== Threonine aspartase 1 (Tasp1), Mus musculus ==

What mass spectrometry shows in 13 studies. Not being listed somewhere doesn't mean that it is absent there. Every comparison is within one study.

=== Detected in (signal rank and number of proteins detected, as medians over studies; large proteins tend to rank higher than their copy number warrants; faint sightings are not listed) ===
forebrain excitatory neurons | rank 3200 of 4700 (1 study)
testis | rank 4500 of 9500 (2 studies, 4300 to 4800)
hepatoma cells | rank 5000 of 8600 (1 study)
cortical neurons | rank 5100 of 8600 (1 study)
primary neurons | rank 5600 of 9200 (1 study)
MIN6 cells | rank 5800 of 8300 (1 study)

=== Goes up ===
subcellular fractions of mouse Ba/F3 cells expressing FLT3-ITD in the juxtamembrane domain; midostaurin (100 nM, 24 h) vs untreated: 2.2× (n=3)
cultured primary mouse mast cells; IL-4 vs untreated: 2.5× (n=4)
cultured primary mouse mast cells; IgE and IL-4 vs untreated: 2.7× (n=4)

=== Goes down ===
cytoplasmic fraction of bone marrow cells from INR leukemic mice co-cultured with bone marrow endothelial cells; Compound 27 Elovl1 inhibitor (5 days) vs vehicle: 1.6× (n=3)
CD8+ T cells from wild-type mice; CD3/CD28 stimulation for 48 h vs not stimulated, Foxk1 knockout: 2.5× (n=4)
sorted male germ cells from mouse testis; round spermatids vs late diplotene spermatocytes: 1.7× (n=3)

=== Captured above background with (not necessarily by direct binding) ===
immunoprecipitates from brain hemispheres of newborn (P0) mice; anti-MYT1L pull-down vs IgG control, in wild-type mice: quantified only in WT MYT1L IP (n=3)
immunoprecipitates from brain hemispheres of newborn (P0) mice; anti-MYT1L pull-down vs IgG control, in heterozygous Myt1l mutant mice: quantified only in HET MYT1L IP (n=3)
immunoprecipitates from brain hemispheres of newborn (P0) mice; anti-MYT1L pull-down vs IgG control, in homozygous Myt1l mutant mice: quantified only in HOM MYT1L IP (n=3)